## Protein argonaute 18 (AGO18) in Oryza sativa [Q69UP6]

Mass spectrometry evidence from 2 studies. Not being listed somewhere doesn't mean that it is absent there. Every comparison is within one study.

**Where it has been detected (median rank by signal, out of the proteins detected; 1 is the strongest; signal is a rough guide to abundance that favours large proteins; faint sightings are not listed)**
• cultured cells; no. 1200 of 1900 (1 study)
• seed; no. 3200 of 6000 (1 study)

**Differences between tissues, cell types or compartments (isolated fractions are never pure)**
• Oryza sativa | seed vs leaf | 5.3-fold higher (n=3)